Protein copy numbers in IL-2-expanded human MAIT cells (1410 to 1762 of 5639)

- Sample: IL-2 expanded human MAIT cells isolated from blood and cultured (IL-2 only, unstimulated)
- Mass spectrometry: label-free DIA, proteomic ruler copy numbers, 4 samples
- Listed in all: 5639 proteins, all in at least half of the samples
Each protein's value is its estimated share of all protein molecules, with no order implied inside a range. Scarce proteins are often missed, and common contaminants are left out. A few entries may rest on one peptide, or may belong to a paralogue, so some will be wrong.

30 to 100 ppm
symbol	protein
ACAA1	3-ketoacyl-CoA thiolase, peroxisomal
ACAD9	Complex I assembly factor ACAD9, mitochondrial
ACIN1	Apoptotic chromatin condensation inducer in the nucleus
ACSL4	Long-chain-fatty-acid--CoA ligase 4
ADAM10	Disintegrin and metalloproteinase domain-containing protein 10
ADGRE5	Adhesion G protein-coupled receptor E5
ADK	Adenosine kinase
ADPGK	ADP-dependent glucokinase
ADSL	Adenylosuccinate lyase
AGTRAP	Type-1 angiotensin II receptor-associated protein
AKT1	RAC-alpha serine/threonine-protein kinase
ALDH1B1	Aldehyde dehydrogenase X, mitochondrial
ALDH6A1	Methylmalonate-semialdehyde/malonate-semialdehyde dehydrogenase [acylating], mitochondrial
ANAPC2	Anaphase-promoting complex subunit 2
AP2A2	AP-2 complex subunit alpha-2
AP3D1	AP-3 complex subunit delta-1
AP3S1	AP-3 complex subunit sigma-1
APBB1IP	Amyloid beta A4 precursor protein-binding family B member 1-interacting protein
APEH	Acylamino-acid-releasing enzyme
APOBEC3B	DNA dC->dU-editing enzyme APOBEC-3B
APOL2	Apolipoprotein L2
APOL3	Apolipoprotein L3
ARHGEF2	Rho guanine nucleotide exchange factor 2
ARL1	ADP-ribosylation factor-like protein 1
ARPP19	cAMP-regulated phosphoprotein 19
ATXN10	Ataxin-10
BAK1	Bcl-2 homologous antagonist/killer
BIN1	Myc box-dependent-interacting protein 1
BPNT1	3'(2'),5'-bisphosphate nucleotidase 1
C19orf53	Leydig cell tumor 10 kDa protein homolog
CAD	Multifunctional protein CAD
CALU	Calumenin
CAMK4	Calcium/calmodulin-dependent protein kinase type IV
CARS1	Cysteine--tRNA ligase, cytoplasmic
CAST	Calpastatin
CCAR1	Cell division cycle and apoptosis regulator protein 1
CCDC47	PAT complex subunit CCDC47
CD3G	T-cell surface glycoprotein CD3 gamma chain
CD5	T-cell surface glycoprotein CD5
CD69	Early activation antigen CD69
CD81	CD81 antigen
CDC42SE2	CDC42 small effector protein 2
CDC5L	Cell division cycle 5-like protein
CDC73	Parafibromin
CDIPT	CDP-diacylglycerol--inositol 3-phosphatidyltransferase
CDK11B	Cyclin-dependent kinase 11B
CDK2	Cyclin-dependent kinase 2
CDKN2AIP	CDKN2A-interacting protein
CENPB	Major centromere autoantigen B
CFAP20	Cilia- and flagella-associated protein 20
CHD4	Chromodomain-helicase-DNA-binding protein 4
CHMP1A	Charged multivesicular body protein 1a
CHMP2A	Charged multivesicular body protein 2a
CHORDC1	Cysteine and histidine-rich domain-containing protein 1
CHP1	Calcineurin B homologous protein 1
CHTOP	Chromatin target of PRMT1 protein
CIAPIN1	Anamorsin
CMAS	N-acylneuraminate cytidylyltransferase
CNP	2',3'-cyclic-nucleotide 3'-phosphodiesterase
COASY	Bifunctional coenzyme A synthase
COMMD1	COMM domain-containing protein 1
COPE	Coatomer subunit epsilon
COPG2	Coatomer subunit gamma-2
COPS3	COP9 signalosome complex subunit 3
COPS5	COP9 signalosome complex subunit 5
COPS6	COP9 signalosome complex subunit 6
COPS8	COP9 signalosome complex subunit 8
COX20	Cytochrome c oxidase assembly protein COX20, mitochondrial
CPSF7	Cleavage and polyadenylation specificity factor subunit 7
CSDE1	Cold shock domain-containing protein E1
CSNK1A1	Casein kinase I isoform alpha
CSNK2A2	Casein kinase II subunit alpha'
CSTF2	Cleavage stimulation factor subunit 2
CTDP1	RNA polymerase II subunit A C-terminal domain phosphatase
CTSS	Cathepsin S
CTSW	Cathepsin W
CYB5R1	NADH-cytochrome b5 reductase 1
CYFIP2	Cytoplasmic FMR1-interacting protein 2
CZIB	CXXC motif containing zinc binding protein
DARS2	Aspartate--tRNA ligase, mitochondrial
DBN1	Drebrin
DCTN1	Dynactin subunit 1
DCUN1D1	DCN1-like protein 1
DDB2	DNA damage-binding protein 2
DDRGK1	DDRGK domain-containing protein 1
DDX18	ATP-dependent RNA helicase DDX18
DDX23	Probable ATP-dependent RNA helicase DDX23
DDX24	ATP-dependent RNA helicase DDX24
DERPC	Decreased expression in renal and prostate cancer protein
DNAJC7	DnaJ homolog subfamily C member 7
DNM1L	Dynamin-1-like protein
DOCK8	Dedicator of cytokinesis protein 8
DR1	Protein Dr1
DYNC1LI1	Cytoplasmic dynein 1 light intermediate chain 1
EDC4	Enhancer of mRNA-decapping protein 4
EIF2A	Eukaryotic translation initiation factor 2A
EIF2AK2	Interferon-induced, double-stranded RNA-activated protein kinase
EIF4A2	Eukaryotic initiation factor 4A-II
EIF4G1	Eukaryotic translation initiation factor 4 gamma 1
EIF4G2	Eukaryotic translation initiation factor 4 gamma 2
EMG1	Ribosomal RNA small subunit methyltransferase NEP1
ERGIC1	Endoplasmic reticulum-Golgi intermediate compartment protein 1
ERI1	3'-5' exoribonuclease 1
ERMP1	Endoplasmic reticulum metallopeptidase 1
ESYT2	Extended synaptotagmin-2
ETS1	Protein C-ets-1
EXOSC3	Exosome complex component RRP40
EXOSC4	Exosome complex component RRP41
EXOSC6	Exosome complex component MTR3
FAF2	FAS-associated factor 2
FKBP5	Peptidyl-prolyl cis-trans isomerase FKBP5
FLOT2	Flotillin-2
FUBP3	Far upstream element-binding protein 3
FUNDC2	FUN14 domain-containing protein 2
FXR1	RNA-binding protein FXR1
GALE	UDP-glucose 4-epimerase
GATAD2A	Transcriptional repressor p66-alpha
GBP1	Guanylate-binding protein 1
GGCT	Gamma-glutamylcyclotransferase
GLIPR1	Glioma pathogenesis-related protein 1
GLRX	Glutaredoxin-1
GLYR1	Cytokine-like nuclear factor N-PAC
GMPPA	Mannose-1-phosphate guanylyltransferase regulatory subunit alpha
GMPPB	Mannose-1-phosphate guanylyltransferase catalytic subunit beta
GNL1	Guanine nucleotide-binding protein-like 1
GORASP2	Golgi reassembly-stacking protein 2
GPD1L	Glycerol-3-phosphate dehydrogenase 1-like protein
GPX4	Phospholipid hydroperoxide glutathione peroxidase GPX4
GRWD1	Glutamate-rich WD repeat-containing protein 1
GSDMD	Gasdermin-D
GSS	Glutathione synthetase
GTF2B	Transcription initiation factor IIB
HACD3	Very-long-chain (3R)-3-hydroxyacyl-CoA dehydratase 3
HDHD5	Haloacid dehalogenase-like hydrolase domain-containing 5
HEBP2	Heme-binding protein 2
HEXA	Beta-hexosaminidase subunit alpha
HIGD2A	HIG1 domain family member 2A, mitochondrial
HK2	Hexokinase-2
HMGCL	Hydroxymethylglutaryl-CoA lyase, mitochondrial
HSDL2	Hydroxysteroid dehydrogenase-like protein 2
IAH1	Isoamyl acetate-hydrolyzing esterase 1 homolog
IARS2	Isoleucine--tRNA ligase, mitochondrial
IDH1	Isocitrate dehydrogenase [NADP] cytoplasmic
IDI1	Isopentenyl-diphosphate Delta-isomerase 1
IFI35	Interferon-induced 35 kDa protein
IKZF1	DNA-binding protein Ikaros
IKZF3	Zinc finger protein Aiolos
ILKAP	Integrin-linked kinase-associated serine/threonine phosphatase 2C
IPO7	Importin-7
IST1	IST1 homolog
IVD	Isovaleryl-CoA dehydrogenase, mitochondrial
JPT1	Jupiter microtubule associated homolog 1
KIF22	Kinesin-like protein KIF22
KLC1	Kinesin light chain 1
KPNA2	Importin subunit alpha-1
KPNA6	Importin subunit alpha-7
KYAT3	Kynurenine--oxoglutarate transaminase 3
LAMP2	Lysosome-associated membrane glycoprotein 2
LAMTOR1	Ragulator complex protein LAMTOR1
LAMTOR2	Ragulator complex protein LAMTOR2
LANCL1	Glutathione S-transferase LANCL1
LMNA	Prelamin-A/C
LNPEP	Leucyl-cystinyl aminopeptidase
LRCH4	Leucine-rich repeat and calponin homology domain-containing protein 4
LRRC47	Leucine-rich repeat-containing protein 47
LRRFIP1	Leucine-rich repeat flightless-interacting protein 1
LYAR	Cell growth-regulating nucleolar protein
MAD2L1	Mitotic spindle assembly checkpoint protein MAD2A
MAN2B1	Lysosomal alpha-mannosidase
MAN2C1	Alpha-mannosidase 2C1
MBD2	Methyl-CpG-binding domain protein 2
MECP2	Methyl-CpG-binding protein 2
METAP1	Methionine aminopeptidase 1
MFSD10	Major facilitator superfamily domain-containing protein 10
MGST3	Glutathione S-transferase 3, mitochondrial
MICOS13	MICOS complex subunit MIC13
MPI	Mannose-6-phosphate isomerase
MRE11	Double-strand break repair protein MRE11
MRPL11	Large ribosomal subunit protein uL11m
MRPL13	Large ribosomal subunit protein uL13m
MRPL22	Large ribosomal subunit protein uL22m
MRPL23	Large ribosomal subunit protein uL23m
MRPL41	Large ribosomal subunit protein mL41
MSH2	DNA mismatch repair protein Msh2
MSH6	DNA mismatch repair protein Msh6
MTREX	Exosome RNA helicase MTR4
MYADM	Myeloid-associated differentiation marker
MYBBP1A	Myb-binding protein 1A
MYG1	MYG1 exonuclease
NAA10	N-alpha-acetyltransferase 10
NAE1	NEDD8-activating enzyme E1 regulatory subunit
NCBP1	Nuclear cap-binding protein subunit 1
NCKAP1L	Nck-associated protein 1-like
NCLN	BOS complex subunit NCLN
NDUFA4	Cytochrome c oxidase subunit NDUFA4
NDUFA6	NADH dehydrogenase [ubiquinone] 1 alpha subcomplex subunit 6
NDUFB7	NADH dehydrogenase [ubiquinone] 1 beta subcomplex subunit 7
NIFK	MKI67 FHA domain-interacting nucleolar phosphoprotein
NIP7	60S ribosome subunit biogenesis protein NIP7 homolog
NIPSNAP3A	Protein NipSnap homolog 3A
NIT1	Deaminated glutathione amidase
NOP2	28S rRNA (cytosine(4447)-C(5))-methyltransferase
NPLOC4	Nuclear protein localization protein 4 homolog
NSDHL	Sterol-4-alpha-carboxylate 3-dehydrogenase, decarboxylating
NT5C	5'(3')-deoxyribonucleotidase, cytosolic type
NUCB2	Nucleobindin-2
NUDT16L1	Tudor-interacting repair regulator protein
NUDT2	Bis(5'-nucleosyl)-tetraphosphatase [asymmetrical]
NUP155	Nuclear pore complex protein Nup155
NUP205	Nuclear pore complex protein Nup205
NUP37	Nucleoporin Nup37
NUP54	Nucleoporin p54
NUP62	Nuclear pore glycoprotein p62
OARD1	ADP-ribose glycohydrolase OARD1
OSGEP	tRNA N6-adenosine threonylcarbamoyltransferase
OVCA2	Esterase OVCA2
PAFAH1B3	Platelet-activating factor acetylhydrolase IB subunit alpha1
PDCD5	Programmed cell death protein 5
PDS5A	Sister chromatid cohesion protein PDS5 homolog A
PDS5B	Sister chromatid cohesion protein PDS5 homolog B
PES1	Pescadillo homolog
PEX11B	Peroxisomal membrane protein 11B
PFDN2	Prefoldin subunit 2
PITHD1	PITH domain-containing protein 1
PLAA	Phospholipase A-2-activating protein
PML	Protein PML
PMM2	Phosphomannomutase 2
PMPCA	Mitochondrial-processing peptidase subunit alpha
PNKP	Bifunctional polynucleotide phosphatase/kinase
POLDIP3	Polymerase delta-interacting protein 3
POLR2B	DNA-directed RNA polymerase II subunit RPB2
PPME1	Protein phosphatase methylesterase 1
PPP1R8	Nuclear inhibitor of protein phosphatase 1
PPP4C	Serine/threonine-protein phosphatase 4 catalytic subunit
PPP6R1	Serine/threonine-protein phosphatase 6 regulatory subunit 1
PPT1	Palmitoyl-protein thioesterase 1
PQBP1	Polyglutamine-binding protein 1
PRAF2	PRA1 family protein 2
PREB	Guanine nucleotide-exchange factor SEC12
PRKAG1	5'-AMP-activated protein kinase subunit gamma-1
PRKAR2A	cAMP-dependent protein kinase type II-alpha regulatory subunit
PRKCB	Protein kinase C beta type
PRPF4	U4/U6 small nuclear ribonucleoprotein Prp4
PRPS2	Ribose-phosphate pyrophosphokinase 2
PRPSAP1	Phosphoribosyl pyrophosphate synthase-associated protein 1
PRPSAP2	Phosphoribosyl pyrophosphate synthase-associated protein 2
PSMF1	Proteasome inhibitor PI31 subunit
PTK2B	Protein-tyrosine kinase 2-beta
PYGB	Glycogen phosphorylase, brain form
QKI	KH domain-containing RNA-binding protein QKI
RAB29	Ras-related protein Rab-7L1
RAD23A	UV excision repair protein RAD23 homolog A
RAE1	mRNA export factor RAE1
RALB	Ras-related protein Ral-B
RAP1GDS1	Rap1 GTPase-GDP dissociation stimulator 1
RBBP9	Serine hydrolase RBBP9
RBM12	RNA-binding protein 12
RBM17	Splicing factor 45
RHEB	GTP-binding protein Rheb
RHOC	Rho-related GTP-binding protein RhoC
RHOF	Rho-related GTP-binding protein RhoF
RIC8A	Chaperone Ric-8A
RNASEH2A	Ribonuclease H2 subunit A
RNASET2	Ribonuclease T2
RO60	RNA-binding protein RO60
RRAS2	Ras-related protein R-Ras2
RRM1	Ribonucleoside-diphosphate reductase large subunit
SAFB	Scaffold attachment factor B1
SARS2	Serine--tRNA ligase, mitochondrial
SBDS	Ribosome maturation protein SBDS
SCAMP2	Secretory carrier-associated membrane protein 2
SCAMP3	Secretory carrier-associated membrane protein 3
SCCPDH	Saccharopine dehydrogenase-like oxidoreductase
SDCBP	Syntenin-1
SEC24C	Protein transport protein Sec24C
SEC31A	Protein transport protein Sec31A
SEH1L	Nucleoporin SEH1
SERPINB6	Serpin B6
SF3A2	Splicing factor 3A subunit 2
SH3GLB2	Endophilin-B2
SLAMF1	Signaling lymphocytic activation molecule
SLC16A3	Monocarboxylate transporter 4
SLC1A5	Neutral amino acid transporter B(0)
SLC7A5	Large neutral amino acids transporter small subunit 1
SMAP	Small acidic protein
SMARCB1	SWI/SNF-related matrix-associated actin-dependent regulator of chromatin subfamily B member 1
SMARCC2	SWI/SNF complex subunit SMARCC2
SMARCD2	SWI/SNF-related matrix-associated actin-dependent regulator of chromatin subfamily D member 2
SMC2	Structural maintenance of chromosomes protein 2
SMC4	Structural maintenance of chromosomes protein 4
SMNDC1	Survival of motor neuron-related-splicing factor 30
SMS	Spermine synthase
SNW1	SNW domain-containing protein 1
SNX1	Sorting nexin-1
SNX17	Sorting nexin-17
SNX6	Sorting nexin-6
SPN	Leukosialin
SQSTM1	Sequestosome-1
SRPRA	Signal recognition particle receptor subunit alpha
SRSF5	Serine/arginine-rich splicing factor 5
STAG2	Cohesin subunit SA-2
STIM1	Stromal interaction molecule 1
STK39	STE20/SPS1-related proline-alanine-rich protein kinase
STT3A	Dolichyl-diphosphooligosaccharide--protein glycosyltransferase subunit STT3A
STT3B	Dolichyl-diphosphooligosaccharide--protein glycosyltransferase subunit STT3B
SUPT4H1	Transcription elongation factor SPT4
SYNGR2	Synaptogyrin-2
TAF15	TATA-binding protein-associated factor 2N
TBL1XR1	F-box-like/WD repeat-containing protein TBL1XR1
TERF2IP	Telomeric repeat-binding factor 2-interacting protein 1
TFRC	Transferrin receptor protein 1
THOC6	THO complex subunit 6
THYN1	Thymocyte nuclear protein 1
TIAL1	Nucleolysin TIAR
TICAM2/TMED7	TIR domain-containing adapter molecule 2
TMEM14C	Transmembrane protein 14C
TMEM263	Transmembrane protein 263
TMX3	Protein disulfide-isomerase TMX3
TMX4	Thioredoxin-related transmembrane protein 4
TNPO1	Transportin-1
TOR1A	Torsin-1A
TP53RK	EKC/KEOPS complex subunit TP53RK
TPD52L2	Tumor protein D54
TPR	Nucleoprotein TPR
TPRG1L	Tumor protein p63-regulated gene 1-like protein
TRA2A	Transformer-2 protein homolog alpha
TRADD	Tumor necrosis factor receptor type 1-associated DEATH domain protein
TRAPPC5	Trafficking protein particle complex subunit 5
TRAV1-2	T cell receptor alpha variable 1-2
TRIM25	E3 ubiquitin/ISG15 ligase TRIM25
TSFM	Elongation factor Ts, mitochondrial
TSPAN10	Tetraspanin-10
TST	Thiosulfate sulfurtransferase
TUBG1	Tubulin gamma-1 chain
TYMP	Thymidine phosphorylase
UBA6	Ubiquitin-like modifier-activating enzyme 6
UBTF	Nucleolar transcription factor 1
UFD1	Ubiquitin recognition factor in ER-associated degradation protein 1
ULK3	Serine/threonine-protein kinase ULK3
UMPS	Uridine 5'-monophosphate synthase
UNC45A	Protein unc-45 homolog A
USO1	General vesicular transport factor p115
UTP4	U3 small nucleolar RNA-associated protein 4 homolog
VAPB	Vesicle-associated membrane protein-associated protein B/C
VAV1	Proto-oncogene vav
VPS26A	Vacuolar protein sorting-associated protein 26A
WASF2	Actin-binding protein WASF2
WDR18	WD repeat-containing protein 18
YAF2	YY1-associated factor 2
YKT6	Synaptobrevin homolog YKT6
ZMPSTE24	CAAX prenyl protease 1 homolog
ZNF207	BUB3-interacting and GLEBS motif-containing protein ZNF207
ZRANB2	Zinc finger Ran-binding domain-containing protein 2